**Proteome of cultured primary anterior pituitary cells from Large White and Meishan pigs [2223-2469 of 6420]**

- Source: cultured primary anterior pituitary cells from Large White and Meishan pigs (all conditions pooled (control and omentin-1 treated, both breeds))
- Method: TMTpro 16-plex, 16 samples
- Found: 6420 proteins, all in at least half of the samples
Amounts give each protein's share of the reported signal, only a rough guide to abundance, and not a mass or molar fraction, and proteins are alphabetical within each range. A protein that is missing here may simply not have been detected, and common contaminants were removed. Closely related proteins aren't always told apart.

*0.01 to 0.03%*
- A0A5G2R965, Uncharacterized protein
- A0A8W4FC15, Ig-like domain-containing protein
- ABCF2, ATP binding cassette subfamily F member 2
- ACIN1, Apoptotic chromatin condensation inducer 1
- ACP2, Lysosomal acid phosphatase
- ADK, Adenosine kinase
- AKAP9, A-kinase anchoring protein 9
- AKR1B1, Aldo-keto reductase family 1 member B1
- AKR1C8, Aldo-keto reductase
- ARHGEF12, Rho guanine nucleotide exchange factor 12
- ATPAF2, ATP synthase mitochondrial F1 complex assembly factor 2
- B3GLCT, Beta 3-glucosyltransferase
- BAG2, BAG cochaperone 2
- BAK1, BCL2 antagonist/killer 1
- BCAS2, Pre-mRNA-splicing factor SPF27
- BCAT1, Branched-chain-amino-acid aminotransferase
- BNIP1, BCL2 interacting protein 1
- BUB3, Mitotic checkpoint protein BUB3
- CADM1, Cell adhesion molecule 1
- CAV1, Caveolin-1
- CCDC25, Coiled-coil domain-containing protein 25
- CCDC88C, Coiled-coil domain containing 88C
- CD82, Tetraspanin
- CDC5L, Cell division cycle 5 like
- CDH3, Cadherin 3
- CDS2, Phosphatidate cytidylyltransferase
- CELA2A, Chymotrypsin-like elastase family member 2A
- CES1, Carboxylic ester hydrolase
- CNN2, Calponin-2
- CNNM4, Metal transporter
- COQ4, Ubiquinone biosynthesis protein COQ4 homolog, mitochondrial
- CTBP1, C-terminal binding protein 1
- DDX27, RNA helicase
- DHCR7, 7-dehydrocholesterol reductase
- EIF4H, Eukaryotic translation initiation factor 4H
- ELOB, Elongin B
- ENO2, phosphopyruvate hydratase
- ENTPD3, Ectonucleoside triphosphate diphosphohydrolase 3
- ENTPD6, Ectonucleoside triphosphate diphosphohydrolase 6
- EPB41L1, Erythrocyte membrane protein band 4.1 like 1
- EPHB4, receptor protein-tyrosine kinase
- EXOC1, Exocyst complex component 1
- EXOC2, Exocyst complex component 2
- FAM98A, Family with sequence similarity 98 member A
- FASTKD5, FAST kinase domains 5
- FBLIM1, Filamin binding LIM protein 1
- FBLN2, Fibulin 2
- FDX1, Adrenodoxin, mitochondrial
- FOXRED1, FAD-dependent oxidoreductase domain-containing protein 1
- FRYL, FRY like transcription coactivator
- FTSJ3, pre-rRNA processing protein FTSJ3
- FURIN, furin
- GBE1, 1,4-alpha-glucan branching enzyme 1
- GGCT, gamma-glutamylcyclotransferase
- GLDC, Glycine cleavage system P protein
- GLRX3, Glutaredoxin 3
- GNG12, Guanine nucleotide-binding protein subunit gamma
- GOLGA3, Golgin A3
- GOPC, Golgi associated PDZ and coiled-coil motif containing
- GPX1, Glutathione peroxidase 1
- GTF2F1, Transcription initiation factor IIF subunit alpha
- GYS1, Glycogen [starch] synthase
- HBS1L, HBS1 like translational GTPase
- HEATR1, HEAT repeat-containing protein 1
- HNRNPH3, Heterogeneous nuclear ribonucleoprotein H3
- HSDL1, Inactive hydroxysteroid dehydrogenase-like protein 1
- IGSF1, Immunoglobulin superfamily member 1
- IK, IK cytokine
- INSR, Tyrosine-protein kinase receptor
- IST1, IST1 homolog
- KANK2, KN motif and ankyrin repeat domain-containing protein 2
- KIF2A, Kinesin-like protein
- KPNA3, Importin subunit alpha
- LBR, Delta(14)-sterol reductase LBR
- LCLAT1, 1-acylglycerol-3-phosphate O-acyltransferase 8
- LOC396685, Serpin domain-containing protein
- LPGAT1, Lysophosphatidylglycerol acyltransferase 1
- LRRC8D, Leucine rich repeat containing 8 VRAC subunit D
- LRRC8E, Leucine rich repeat containing 8 VRAC subunit E
- MACROH2A2, Core histone macro-H2A
- MAN2A2, Alpha-mannosidase
- MAPK3, Mitogen-activated protein kinase
- MRPL11, Large ribosomal subunit protein uL11m
- MRRF, Mitochondrial ribosome recycling factor
- MSI2, Musashi RNA binding protein 2
- MYO9B, Myosin IXB
- NAPRT1, Nicotinate phosphoribosyltransferase
- NDUFAF3, NADH dehydrogenase [ubiquinone] 1 alpha subcomplex assembly factor 3
- NDUFB9, NADH dehydrogenase [ubiquinone] 1 beta subcomplex subunit 9
- NFKB1, Nuclear factor NF-kappa-B p105 subunit
- NQO2, N-ribosyldihydronicotinamide:quinone reductase 2
- NUDT5, ADP-sugar pyrophosphatase isoform 1
- NUP160, Nucleoporin 160
- OPA3, Optic atrophy 3 protein isoform X1
- OSTM1, Osteoclastosis associated transmembrane protein 1
- P3H1, Prolyl 3-hydroxylase 1
- PABPN1, Poly(A)-binding protein nuclear 1
- PARD6B, Par-6 family cell polarity regulator beta
- PARL, Presenilin-associated rhomboid-like protein, mitochondrial
- PARS2, proline--tRNA ligase
- PDSS2, Decaprenyl-diphosphate synthase subunit 2
- PEA15, Astrocytic phosphoprotein PEA-15
- PES1, Pescadillo homolog
- PGLS, 6-phosphogluconolactonase
- PKP1, Plakophilin 1
- PPT1, Palmitoyl-protein thioesterase 1
- PRKCD, Protein kinase C delta type
- PROS1, Vitamin K-dependent protein S
- PRPF31, U4/U6 small nuclear ribonucleoprotein Prp31
- PRRC1, Proline rich coiled-coil 1
- PSMD7, Proteasome 26S subunit, non-ATPase 7
- PXDN, Peroxidasin
- QRSL1, Glutamyl-tRNA(Gln) amidotransferase subunit A, mitochondrial
- RABEP1, Rabaptin, RAB GTPase binding effector protein 1
- RBBP7, Histone-binding protein RBBP7
- RBP1, Retinol binding protein 1
- RDH13, Retinol dehydrogenase 13
- ROBO1, Roundabout guidance receptor 1
- RPAP3, RNA polymerase II-associated protein 3
- RPL35, Large ribosomal subunit protein uL29
- RRP12, Ribosomal RNA processing 12 homolog
- S100A1, Protein S100-A1
- SARNP, SAP domain-containing ribonucleoprotein
- SARS2, serine--tRNA ligase
- SCYL1, N-terminal kinase-like protein
- SEC23B, Protein transport protein SEC23
- SELENOH, Selenoprotein H
- SERPINB9, Serpin family B member 9
- SFXN4, Sideroflexin 4
- SLC7A5, Large neutral amino acids transporter small subunit 1
- SMARCD2, SWI/SNF related, matrix associated, actin dependent regulator of chromatin, subfamily d, member 2
- SMCHD1, Structural maintenance of chromosomes flexible hinge domain containing 1
- SNRPD3, Small nuclear ribonucleoprotein Sm D3
- STRIP1, Striatin-interacting protein 1
- SUMF2, Sulfatase modifying factor 2
- TCEA1, Transcription elongation factor
- TINAGL1, Tubulointerstitial nephritis antigen like 1
- TPBG, Trophoblast glycoprotein
- TPP1, Tripeptidyl-peptidase 1
- TRIM25, Tripartite motif containing 25
- TRIO, non-specific serine/threonine protein kinase
- TSNAX, Translin-associated protein X
- TSPAN14, Tetraspanin 14
- TUFT1, Tuftelin
- TWNK, Twinkle mtDNA helicase
- UCHL5, Ubiquitin carboxyl-terminal hydrolase isozyme L5
- USP15, Ubiquitin carboxyl-terminal hydrolase
- VPS35L, VPS35 endosomal protein-sorting factor-like
- WDR82, WD repeat domain 82
- WWP2, E3 ubiquitin-protein ligase
- ZPR1, ZPR1 zinc finger

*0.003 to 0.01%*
- ABCB1, Multidrug resistance protein 1
- APEX1, DNA-(apurinic or apyrimidinic site) endonuclease
- ARF6, ADP-ribosylation factor 6
- ATP11C, Phospholipid-transporting ATPase
- ATP5MK, ATP synthase membrane subunit K, mitochondrial
- ATPAF1, ATP synthase mitochondrial F1 complex assembly factor 1
- B4GALT4, Beta-1,4-galactosyltransferase
- BRI3BP, BRI3 binding protein
- C2H5orf15, Chromosome 2 C5orf15 homolog
- CBR2, Carbonyl reductase [NADPH] 2
- CDK11, Protein kinase domain-containing protein
- CDK5RAP1, CDK5 regulatory subunit associated protein 1
- CEACAM1, Ig-like domain-containing protein
- CEBPZ, CCAAT enhancer binding protein zeta
- CHCHD6, Coiled-coil-helix-coiled-coil-helix domain containing 6
- CTSA, Carboxypeptidase
- CTSC, Dipeptidyl peptidase 1
- CTTNBP2NL, CTTNBP2 N-terminal like
- DCTN4, Dynactin subunit 4
- DCXR, L-xylulose reductase
- DMBT1, Scavenger receptor cysteine-rich domain-containing protein DMBT1
- DNAJB12, DnaJ heat shock protein family (Hsp40) member B12
- DNAJB6, DnaJ heat shock protein family (Hsp40) member B6
- DTYMK, dTMP kinase
- DYNC1LI2, Dynein light intermediate chain
- EDF1, Endothelial differentiation related factor 1
- EEF2K, Eukaryotic elongation factor 2 kinase
- EFEMP1, EGF containing fibulin extracellular matrix protein 1
- ELMO3, Engulfment and cell motility 3
- ESRP1, Epithelial splicing regulatory protein 1
- EWSR1, EWS RNA binding protein 1
- EXOC7, Exocyst complex component 7
- F1STC5, Ig-like domain-containing protein
- FAHD1, Acylpyruvase FAHD1, mitochondrial
- FNBP1L, Formin-binding protein 1-like
- FNDC3B, Fibronectin type III domain containing 3B
- GJA1, Gap junction alpha-1 protein
- GNB2, G protein subunit beta 2
- GSK3B, Glycogen synthase kinase-3 beta
- H1-10, H1.10 linker histone
- HDGFL2, Hepatoma-derived growth factor-related protein 2
- HDGFL3, HDGF like 3
- HSBP1, Heat shock factor-binding protein 1
- I3LFU3, Uncharacterized protein
- IL17RD, Interleukin 17 receptor D
- IRF3, Interferon regulatory factor 3
- KIF3B, Kinesin-like protein
- LAMTOR3, Ragulator complex protein LAMTOR3
- LEPR, Leptin receptor
- LZTFL1, Leucine zipper transcription factor-like protein 1
- MANBA, Beta-mannosidase
- MAP7, Microtubule associated protein 7
- MRPL30, Large ribosomal subunit protein uL30m
- MTERF4, Mitochondrial transcription termination factor 4
- MUC1, Mucin-1
- NF1, Neurofibromin 1
- NFIC/NFI, Nuclear factor 1 C-type
- NFKB2, Nuclear factor NF-kappa-B p100 subunit isoform X1
- NUP54, Nucleoporin 54
- NUP88, Nucleoporin 88
- PCYT2, ethanolamine-phosphate cytidylyltransferase
- PDXDC1, Pyridoxal dependent decarboxylase domain containing 1
- PDXK, Pyridoxal kinase
- PIGN, GPI ethanolamine phosphate transferase 1
- PIK3AP1, Phosphoinositide-3-kinase adaptor protein 1
- PLBD2, Phospholipase B-like
- PLCD1, Phosphoinositide phospholipase C
- POLR2E, DNA-directed RNA polymerase II subunit E
- PPP1R7, Protein phosphatase 1 regulatory subunit 7
- PPP3CA, Serine/threonine-protein phosphatase
- PRORP, ribonuclease P
- PSME3, Proteasome activator complex subunit 3
- PTK2B, non-specific protein-tyrosine kinase
- PTPMT1, Protein tyrosine phosphatase mitochondrial 1
- PUS1, Pseudouridine synthase 1
- RAB9A, RAB9A, member RAS onco family
- REPS1, RALBP1 associated Eps domain containing 1
- RRM2, Ribonucleoside-diphosphate reductase subunit M2
- S100A11, Protein S100-A11
- SEMA4B, Semaphorin 4B
- SH3GLB1, Endophilin-B1
- SLA-DQB1, SLA class II histocompatibility antigen, DQ haplotype C beta chain
- SLC25A4, ADP/ATP translocase
- SLC37A4, Solute carrier family 37 member 4
- SNRPB2, U1 small nuclear ribonucleoprotein A
- SPECC1L, Cytospin-A
- SRGAP1, SLIT-ROBO Rho GTPase activating protein 1
- SRSF5, Serine and arginine rich splicing factor 5
- STX4, Syntaxin 4
- STXBP3, Syntaxin binding protein 3
- TTC1, Tetratricopeptide repeat domain 1
- UQCC2, Mitochondrial nucleoid factor 1
- UTP15, U3 small nucleolar RNA-associated protein 15 homolog
- WASHC1, WH2 domain-containing protein
- XPO7, Exportin 7
- ZRANB2, Zinc finger Ran-binding domain-containing protein 2